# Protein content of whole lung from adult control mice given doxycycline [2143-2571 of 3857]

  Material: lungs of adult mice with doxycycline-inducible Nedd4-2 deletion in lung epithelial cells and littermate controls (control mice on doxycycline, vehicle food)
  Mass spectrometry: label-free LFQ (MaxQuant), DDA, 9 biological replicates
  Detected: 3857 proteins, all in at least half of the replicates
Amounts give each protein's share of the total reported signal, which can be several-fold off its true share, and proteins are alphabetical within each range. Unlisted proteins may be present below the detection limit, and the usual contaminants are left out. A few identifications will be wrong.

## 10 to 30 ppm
  Abraxas2, BRISC complex subunit Abraxas 2
  Actbl2, Beta-actin-like protein 2
  Actr10, Actin-related protein 10
  Acvrl1, Activin receptor type-1-like
  Acyp1, Acylphosphatase-1
  Adprs, ADP-ribosylhydrolase ARH3
  Adss1, Adenylosuccinate synthetase isozyme 1
  Aebp1, Adipocyte enhancer-binding protein 1
  Afap1l1, Actin filament-associated protein 1-like 1
  Ago1, Protein argonaute-1
  Agps, Alkyldihydroxyacetonephosphate synthase, peroxisomal
  Aimp2, Aminoacyl tRNA synthase complex-interacting multifunctional protein 2
  Aldh16a1, Aldehyde dehydrogenase family 16 member A1
  Aldh1a2, Retinal dehydrogenase 2
  Alg2, Alpha-1,3/1,6-mannosyltransferase ALG2
  Alox12, Polyunsaturated fatty acid lipoxygenase ALOX12
  Alox15, Polyunsaturated fatty acid lipoxygenase ALOX15
  Ambp, Protein AMBP
  Amdhd2, N-acetylglucosamine-6-phosphate deacetylase
  Ankrd13a, Ankyrin repeat domain-containing protein 13A
  Appl2, DCC-interacting protein 13-beta
  Arhgap17, Rho GTPase-activating protein 17
  Arhgef15, Rho guanine nucleotide exchange factor 15
  Arhgef6, Rho guanine nucleotide exchange factor 6
  Arid1a, AT-rich interactive domain-containing protein 1A
  Arl3, ADP-ribosylation factor-like protein 3
  Arl8a, ADP-ribosylation factor-like protein 8A
  Asl, Argininosuccinate lyase
  Asph, Aspartyl/asparaginyl beta-hydroxylase
  Asxl2, Putative Polycomb group protein ASXL2
  Atg7, Ubiquitin-like modifier-activating enzyme ATG7
  Atl3, Atlastin-3
  Atp1a4, Sodium/potassium-transporting ATPase subunit alpha-4
  Baiap2l1, BAR/IMD domain-containing adapter protein 2-like 1
  Baz1b, Tyrosine-protein kinase BAZ1B
  Bcas2, Pre-mRNA-splicing factor SPF27
  Bin1, Myc box-dependent-interacting protein 1
  Birc6, Dual E2 ubiquitin-conjugating enzyme/E3 ubiquitin-protein ligase BIRC6
  Bola1, BolA-like protein 1
  Brd4, Bromodomain-containing protein 4
  Bst2, Bone marrow stromal antigen 2
  Calcoco1, Calcium-binding and coiled-coil domain-containing protein 1
  Cars1, Cysteine--tRNA ligase, cytoplasmic
  Casp8, Caspase-8
  Ccdc12, Coiled-coil domain-containing protein 12
  Ccdc6, Coiled-coil domain-containing protein 6
  Cdc42bpa, Serine/threonine-protein kinase MRCK alpha
  Cdc42se2, CDC42 small effector protein 2
  Cdh11, Cadherin-11
  Cdk5, Cyclin-dependent kinase 5
  Celf1, CUGBP Elav-like family member 1
  Cep135, Centrosomal protein of 135 kDa
  Cfp, Properdin
  Chchd2, Coiled-coil-helix-coiled-coil-helix domain-containing protein 2
  Chchd6, MICOS complex subunit Mic25
  Chmp1a, Charged multivesicular body protein 1a
  Chmp6, Charged multivesicular body protein 6
  Chp1, Calcineurin B homologous protein 1
  Cirbp, Cold-inducible RNA-binding protein
  Cmtr1, Cap-specific mRNA (nucleoside-2'-O-)-methyltransferase 1
  Cnpy3, Protein canopy homolog 3
  Cnpy4, Protein canopy homolog 4
  Cops8, COP9 signalosome complex subunit 8
  Coq9, Ubiquinone biosynthesis protein COQ9, mitochondrial
  Cpox, Oxygen-dependent coproporphyrinogen-III oxidase, mitochondrial
  Cpq, Carboxypeptidase Q
  Creld1, Protein disulfide isomerase Creld1
  Crym, Ketimine reductase mu-crystallin
  Cstf1, Cleavage stimulation factor subunit 1
  Ctps1, CTP synthase 1
  Cux1, Homeobox protein cut-like 1
  Cyb5b, Cytochrome b5 type B
  Cyria, CYFIP-related Rac1 interactor A
  Czib, CXXC motif containing zinc binding protein
  D8Ertd738e, Leydig cell tumor 10 kDa protein homolog
  Dctn3, Dynactin subunit 3
  Dctn5, Dynactin subunit 5
  Dctn6, Dynactin subunit 6
  Ddrgk1, DDRGK domain-containing protein 1
  Degs1, Sphingolipid delta(4)-desaturase DES1
  Denr, Density-regulated protein
  Dguok, Deoxyguanosine kinase, mitochondrial
  Dhrs7, Dehydrogenase/reductase SDR family member 7
  Dhx29, ATP-dependent RNA helicase DHX29
  Dip2b, Disco-interacting protein 2 homolog B
  Dnah5, Dynein axonemal heavy chain 5
  Dnaja3, DnaJ homolog subfamily A member 3, mitochondrial
  Dnajb1, DnaJ homolog subfamily B member 1
  Dnajb11, DnaJ homolog subfamily B member 11
  Dnmt1, DNA (cytosine-5)-methyltransferase 1
  Dock4, Dedicator of cytokinesis protein 4
  Dock8, Dedicator of cytokinesis protein 8
  Dpf2, Zinc finger protein ubi-d4
  Dpm1, Dolichol-phosphate mannosyltransferase subunit 1
  Dr1, Protein Dr1
  Dst, Dystonin
  Dtx3l, E3 ubiquitin-protein ligase DTX3L
  Dynlrb2, Dynein light chain roadblock-type 2
  Dysf, Dysferlin
  Ear2, Eosinophil cationic protein 2
  Ece1, Endothelin-converting enzyme 1
  Echdc2, Enoyl-CoA hydratase domain-containing protein 2, mitochondrial
  Ecpas, Proteasome adapter and scaffold protein ECM29
  Edf1, Endothelial differentiation-related factor 1
  Efl1, Elongation factor-like GTPase 1
  Efr3a, Protein EFR3 homolog A
  Egfl7, Epidermal growth factor-like protein 7
  Egfr, Epidermal growth factor receptor
  Ehd3, EH domain-containing protein 3
  Eif3l, Eukaryotic translation initiation factor 3 subunit L
  Eif4g2, Eukaryotic translation initiation factor 4 gamma 2
  Emb, Embigin
  Emc7, Endoplasmic reticulum membrane protein complex subunit 7
  Eml4, Echinoderm microtubule-associated protein-like 4
  Endog, Endonuclease G, mitochondrial
  Ep400, E1A-binding protein p400
  Epb41l1, Band 4.1-like protein 1
  Epb41l4b, Band 4.1-like protein 4B
  Epn1, Epsin-1
  Epn3, Epsin-3
  Ergic1, Endoplasmic reticulum-Golgi intermediate compartment protein 1
  Etf1, Eukaryotic peptide chain release factor subunit 1
  Ethe1, Persulfide dioxygenase ETHE1, mitochondrial
  Eva1b, Protein eva-1 homolog B
  Evl, Ena/VASP-like protein
  Exoc4, Exocyst complex component 4
  Exoc5, Exocyst complex component 5
  Exoc7, Exocyst complex component 7
  Faah, Fatty-acid amide hydrolase 1
  Faf2, FAS-associated factor 2
  Fah, Fumarylacetoacetase
  Fam107b, Protein FAM107B
  Fam162a, Protein FAM162A
  Fdps, Farnesyl pyrophosphate synthase
  Fgd5, FYVE, RhoGEF and PH domain-containing protein 5
  Fgf2, Fibroblast growth factor 2
  Fkbp8, Peptidyl-prolyl cis-trans isomerase FKBP8
  Fmnl3, Formin-like protein 3
  Fmr1, Fragile X messenger ribonucleoprotein 1
  Fnbp1, Formin-binding protein 1
  Frg1, Protein FRG1
  Fscn1, Fascin
  Fxr2, RNA-binding protein FXR2
  Gab1, GRB2-associated-binding protein 1
  Gap43, Neuromodulin
  Gbp3, Guanylate-binding protein 3
  Gcat, 2-amino-3-ketobutyrate coenzyme A ligase, mitochondrial
  Gde1, Glycerophosphodiester phosphodiesterase 1
  Get3, ATPase GET3
  Gk, Glycerol kinase
  Gng2, Guanine nucleotide-binding protein G(I)/G(S)/G(O) subunit gamma-2
  Golga3, Golgin subfamily A member 3
  Golga4, Golgin subfamily A member 4
  Golim4, Golgi integral membrane protein 4
  Gp1bb, Platelet glycoprotein Ib beta chain
  Gpld1, Phosphatidylinositol-glycan-specific phospholipase D
  Grcc10, Protein C10
  Gripap1, GRIP1-associated protein 1
  Gsdmd, Gasdermin-D
  Gstz1, Maleylacetoacetate isomerase
  Gtpbp1, GTP-binding protein 1
  H2-Q7/H2-Q9, H-2 class I histocompatibility antigen, Q7 alpha chain
  H3-3a/H3-5, Histone H3.3
  Hdac7, Histone deacetylase 7
  Hdhd3, Haloacid dehalogenase-like hydrolase domain-containing protein 3
  Hebp1, Heme-binding protein 1
  Hmgcl, Hydroxymethylglutaryl-CoA lyase, mitochondrial
  Hras, GTPase HRas
  Hsdl2, Hydroxysteroid dehydrogenase-like protein 2
  Hspa12a, Heat shock 70 kDa protein 12A
  Hspb8, Heat shock protein beta-8
  Htatsf1, 17S U2 SnRNP complex component HTATSF1
  Htra2, Serine protease HTRA2, mitochondrial
  Hycc1, Hyccin
  Iars1, Isoleucine--tRNA ligase, cytoplasmic
  Ifi204, Interferon-activable protein 204
  Ifi30, Gamma-interferon-inducible lysosomal thiol reductase
  Igfbp6, Insulin-like growth factor-binding protein 6
  Ik, Protein Red
  Il6st, Interleukin-6 receptor subunit beta
  Iqsec1, IQ motif and SEC7 domain-containing protein 1
  Irgm1, Immunity-related GTPase family M protein 1
  Isoc2a, Isochorismatase domain-containing protein 2A
  Itga5, Integrin alpha-5
  Itgal, Integrin alpha-L
  Itgam, Integrin alpha-M
  Itgb5, Integrin beta-5
  Itgb6, Integrin beta-6
  Itih4, Inter alpha-trypsin inhibitor, heavy chain 4
  Itpr1, Inositol 1,4,5-trisphosphate-gated calcium channel ITPR1
  Itpr3, Inositol 1,4,5-trisphosphate-gated calcium channel ITPR3
  Jpt1, Jupiter microtubule associated homolog 1
  Kbtbd11, Kelch repeat and BTB domain-containing protein 11
  Kcmf1, E3 ubiquitin-protein ligase KCMF1
  Kit, Mast/stem cell growth factor receptor Kit
  Klc4, Kinesin light chain 4
  Kmt2a, Histone-lysine N-methyltransferase 2A
  Kyat3, Kynurenine--oxoglutarate transaminase 3
  Larp1, La-related protein 1
  Lcn2, Neutrophil gelatinase-associated lipocalin
  Lemd3, Inner nuclear membrane protein Man1
  Lgals3bp, Galectin-3-binding protein
  Lipe, Hormone-sensitive lipase
  Lman2, Vesicular integral-membrane protein VIP36
  Lrp2, Low-density lipoprotein receptor-related protein 2
  Lrrc1, Leucine-rich repeat-containing protein 1
  Lrrc57, Leucine-rich repeat-containing protein 57
  Lsm2, U6 snRNA-associated Sm-like protein LSm2
  Lsm5, U6 snRNA-associated Sm-like protein LSm5
  Lsm8, U6 snRNA-associated Sm-like protein LSm8
  Luc7l3, Luc7-like protein 3
  Lypla2, Acyl-protein thioesterase 2
  Lztfl1, Leucine zipper transcription factor-like protein 1
  Magoh/Magohb, Protein mago nashi homolog
  Man2c1, Alpha-mannosidase 2C1
  Map2k3, Dual specificity mitogen-activated protein kinase kinase 3
  Map3k20, Mitogen-activated protein kinase kinase kinase 20
  Map6, Microtubule-associated protein 6
  Mavs, Mitochondrial antiviral-signaling protein
  Mbp, Myelin basic protein
  Mecr, Enoyl-[acyl-carrier-protein] reductase, mitochondrial
  Mfn2, Mitofusin-2
  Mgll, Monoglyceride lipase
  Mia2, Melanoma inhibitory activity protein 2
  Mical1, [F-actin]-monooxygenase MICAL1
  Mindy1, Ubiquitin carboxyl-terminal hydrolase MINDY-1
  Mink1, Misshapen-like kinase 1
  Mlec, Malectin
  Mlycd, Malonyl-CoA decarboxylase, mitochondrial
  Mmrn1, Multimerin-1
  Mogs, Mannosyl-oligosaccharide glucosidase
  Mpst, 3-mercaptopyruvate sulfurtransferase
  Mrpl12, Large ribosomal subunit protein bL12m
  Mrps5, Small ribosomal subunit protein uS5m
  Mxra7, Matrix-remodeling-associated protein 7
  Mxra8, Matrix remodeling-associated protein 8
  Myo1e, Unconventional myosin-Ie
  Myo1g, Unconventional myosin-Ig
  Naca, Nascent polypeptide-associated complex subunit alpha, muscle-specific form
  Naprt, Nicotinate phosphoribosyltransferase
  Nck1, SH2/SH3 adapter protein Nck1
  Nck2, Cytoplasmic protein NCK2
  Ncoa5, Nuclear receptor coactivator 5
  Ndufaf2, NADH dehydrogenase [ubiquinone] 1 alpha subcomplex assembly factor 2
  Ndufs4, NADH dehydrogenase [ubiquinone] iron-sulfur protein 4, mitochondrial
  Ndufs5, NADH dehydrogenase [ubiquinone] iron-sulfur protein 5
  Nfu1, NFU1 iron-sulfur cluster scaffold homolog, mitochondrial
  Nmi, N-myc-interactor
  Nmral1, NmrA-like family domain-containing protein 1
  Nol3, Nucleolar protein 3
  Npepl1, Probable aminopeptidase NPEPL1
  Npr1, Atrial natriuretic peptide receptor 1
  Nsdhl, Sterol-4-alpha-carboxylate 3-dehydrogenase, decarboxylating
  Ntn1, Netrin-1
  Nub1, NEDD8 ultimate buster 1
  Nudt5, ADP-sugar pyrophosphatase
  Nup214, Nuclear pore complex protein Nup214
  Otud7b, OTU domain-containing protein 7B
  P01656, Ig kappa chain V-III region MOPC 70
  P01843, Ig lambda-1 chain C region
  P2rx7, P2X purinoceptor 7
  Pabpn1, Polyadenylate-binding protein 2
  Pacsin3, Protein kinase C and casein kinase II substrate protein 3
  Papss2, Bifunctional 3'-phosphoadenosine 5'-phosphosulfate synthase 2
  Parvb, Beta-parvin
  Pbrm1, Protein polybromo-1
  Pcbd2, Pterin-4-alpha-carbinolamine dehydratase 2
  Pcyt1a, Choline-phosphate cytidylyltransferase A
  Pdgfrb, Platelet-derived growth factor receptor beta
  Pea15, Astrocytic phosphoprotein PEA-15
  Pelo, Protein pelota homolog
  Pgam2, Phosphoglycerate mutase 2
  Pgs1, CDP-diacylglycerol--glycerol-3-phosphate 3-phosphatidyltransferase, mitochondrial
  Phf5a, PHD finger-like domain-containing protein 5A
  Pip4k2a, Phosphatidylinositol 5-phosphate 4-kinase type-2 alpha
  Pkn1, Serine/threonine-protein kinase N1
  Pkn2, Serine/threonine-protein kinase N2
  Plaa, Phospholipase A-2-activating protein
  Plbd1, Phospholipase B-like 1
  Plcb1, 1-phosphatidylinositol 4,5-bisphosphate phosphodiesterase beta-1
  Plcg2, 1-phosphatidylinositol 4,5-bisphosphate phosphodiesterase gamma-2
  Plcl1, Inactive phospholipase C-like protein 1
  Plekha2, Pleckstrin homology domain-containing family A member 2
  Plekha7, Pleckstrin homology domain-containing family A member 7
  Plod3, Multifunctional procollagen lysine hydroxylase and glycosyltransferase LH3
  Plpp3, Phospholipid phosphatase 3
  Plrg1, Pleiotropic regulator 1
  Pls1, Plastin-1
  Plscr3, Phospholipid scramblase 3
  Pltp, Phospholipid transfer protein
  Pmpca, Mitochondrial-processing peptidase subunit alpha
  Pnkp, Bifunctional polynucleotide phosphatase/kinase
  Pnpt1, Polyribonucleotide nucleotidyltransferase 1, mitochondrial
  Polr2e, DNA-directed RNA polymerases I, II, and III subunit RPABC1
  Ppic, Peptidyl-prolyl cis-trans isomerase C
  Ppif, Peptidyl-prolyl cis-trans isomerase F, mitochondrial
  Ppp1r21, Protein phosphatase 1 regulatory subunit 21
  Ppp2r2a, Serine/threonine-protein phosphatase 2A 55 kDa regulatory subunit B alpha isoform
  Ppp2r5e, Serine/threonine-protein phosphatase 2A 56 kDa regulatory subunit epsilon isoform
  Pqbp1, Polyglutamine-binding protein 1
  Prex2, Phosphatidylinositol 3,4,5-trisphosphate-dependent Rac exchanger 2 protein
  Prmt1, Protein arginine N-methyltransferase 1
  Prpf4, U4/U6 small nuclear ribonucleoprotein Prp4
  Prpf6, Pre-mRNA-processing factor 6
  Psmb3, Proteasome subunit beta type-3
  Psmb8, Proteasome subunit beta type-8
  Psme3, Proteasome activator complex subunit 3
  Ptges2, Prostaglandin E synthase 2
  Ptgr2, Prostaglandin reductase 2
  Ptpn23, Tyrosine-protein phosphatase non-receptor type 23
  Ptprf, Receptor-type tyrosine-protein phosphatase F
  Pvalb, Parvalbumin alpha
  Pygl, Glycogen phosphorylase, liver form
  Q91Z58, Uncharacterized protein C6orf132 homolog
  Rab31, Ras-related protein Rab-31
  Rab5a, Ras-related protein Rab-5A
  Rabgap1, Rab GTPase-activating protein 1
  Rad23a, UV excision repair protein RAD23 homolog A
  Ranbp3, Ran-binding protein 3
  Rap2c, Ras-related protein Rap-2c
  Rbm10, RNA-binding protein 10
  Rbm17, Splicing factor 45
  Rbms1, RNA-binding motif, single-stranded-interacting protein 1
  Rbp1, Retinol-binding protein 1
  Rcn1, Reticulocalbin-1
  Reep5, Receptor expression-enhancing protein 5
  Reps2, RalBP1-associated Eps domain-containing protein 2
  Rhot1, Mitochondrial Rho GTPase 1
  Rin3, Ras and Rab interactor 3
  Rit1, GTP-binding protein Rit1
  Rmdn3, Regulator of microtubule dynamics protein 3
  Rnf114, E3 ubiquitin-protein ligase RNF114
  Rp2, Protein XRP2
  Rpa1, Replication protein A 70 kDa DNA-binding subunit
  Rpl36, Large ribosomal subunit protein eL36
  Rps24, Small ribosomal subunit protein eS24
  Samm50, Sorting and assembly machinery component 50 homolog
  Sap18, Histone deacetylase complex subunit SAP18
  Sart3, Spliceosome associated factor 3, U4/U6 recycling protein
  Sbf1, Myotubularin-related protein 5
  Scamp3, Secretory carrier-associated membrane protein 3
  Scarb2, Lysosome membrane protein 2
  Scarf2, Scavenger receptor class F member 2
  Sccpdh, Saccharopine dehydrogenase-like oxidoreductase
  Selenof, Selenoprotein F
  Septin6, Septin-6
  Serpinf1, Pigment epithelium-derived factor
  Serpinf2, Alpha-2-antiplasmin
  Sf3a2, Splicing factor 3A subunit 2
  Sirt2, NAD-dependent protein deacetylase sirtuin-2
  Slc44a1, Choline transporter-like protein 1
  Slc44a2, Choline transporter-like protein 2
  Slc9a1, Sodium/hydrogen exchanger 1
  Slmap, Sarcolemmal membrane-associated protein
  Slpi, Antileukoproteinase
  Smap1, Stromal membrane-associated protein 1
  Smchd1, Structural maintenance of chromosomes flexible hinge domain-containing protein 1
  Snrpa1, U2 small nuclear ribonucleoprotein A'
  Snx18, Sorting nexin-18
  Sod2, Superoxide dismutase [Mn], mitochondrial
  Sparc, SPARC
  Spata6, Spermatogenesis-associated protein 6
  Sqstm1, Sequestosome-1
  Srsf5, Serine/arginine-rich splicing factor 5
  Srsf6, Serine/arginine-rich splicing factor 6
  Ssrp1, FACT complex subunit SSRP1
  Stambp, STAM-binding protein
  Stard13, StAR-related lipid transfer protein 13
  Stat5b, Signal transducer and activator of transcription 5B
  Stim2, Stromal interaction molecule 2
  Sting1, Stimulator of interferon genes protein
  Stk38, Serine/threonine-protein kinase 38
  Ston1, Stonin-1
  Strn, Striatin
  Strn4, Striatin-4
  Stt3b, Dolichyl-diphosphooligosaccharide--protein glycosyltransferase subunit STT3B
  Stub1, E3 ubiquitin-protein ligase CHIP
  Stxbp6, Syntaxin-binding protein 6
  Tecpr1, Tectonin beta-propeller repeat-containing protein 1
  Tfam, Transcription factor A, mitochondrial
  Thyn1, Thymocyte nuclear protein 1
  Tie1, Tyrosine-protein kinase receptor Tie-1
  Timm13, Mitochondrial import inner membrane translocase subunit Tim13
  Timm44, Mitochondrial import inner membrane translocase subunit TIM44
  Timm50, Mitochondrial import inner membrane translocase subunit TIM50
  Tm9sf2, Transmembrane 9 superfamily member 2
  Tm9sf3, Transmembrane 9 superfamily member 3
  Tm9sf4, Transmembrane 9 superfamily member 4
  Tma7, Translation machinery-associated protein 7
  Tmem245, Transmembrane protein 245
  Tomm34, Mitochondrial import receptor subunit TOM34
  Tomm40, Mitochondrial import receptor subunit TOM40 homolog
  Tpd52l2, Tumor protein D54
  Trafd1, TRAF-type zinc finger domain-containing protein 1
  Treml1, Trem-like transcript 1 protein
  Trim65, E3 ubiquitin-protein ligase TRIM65
  Trir, Telomerase RNA component interacting RNase
  Trmt112, Multifunctional methyltransferase subunit TRM112-like protein
  Tsg101, Tumor susceptibility gene 101 protein
  Tsnax, Translin-associated protein X
  Ttc7b, Tetratricopeptide repeat protein 7B
  Ttll12, Tubulin--tyrosine ligase-like protein 12
  Ttr, Transthyretin
  U2surp, U2 snRNP-associated SURP motif-containing protein
  Ube2k, Ubiquitin-conjugating enzyme E2 K
  Ube2z, Ubiquitin-conjugating enzyme E2 Z
  Ubqln1, Ubiquilin-1
  Ubxn1, UBX domain-containing protein 1
  Uchl3/Uchl4, Ubiquitin carboxyl-terminal hydrolase isozyme L3
  Unc13d, Protein unc-13 homolog D
  Unc45a, Protein unc-45 homolog A
  Urod, Uroporphyrinogen decarboxylase
  Ushbp1, Harmonin-binding protein USHBP1
  Usp39, Ubiquitin carboxyl-terminal hydrolase 39
  Usp47, Ubiquitin carboxyl-terminal hydrolase 47
  Usp8, Ubiquitin carboxyl-terminal hydrolase 8
  Vbp1, Prefoldin subunit 3
  Vps4a, Vacuolar protein sorting-associated protein 4A
  Vta1, Vacuolar protein sorting-associated protein VTA1 homolog
  Vti1b, Vesicle transport through interaction with t-SNAREs homolog 1B
  Washc2, WASH complex subunit 2
  Wdr37, WD repeat-containing protein 37
  Wdr48, WD repeat-containing protein 48
  Wdr82, WD repeat-containing protein 82
  Xpo7, Exportin-7
  Ykt6, Synaptobrevin homolog YKT6
  Zc3h4, Zinc finger CCCH domain-containing protein 4
  Znf326, DBIRD complex subunit ZNF326
  Znf771, Zinc finger protein 771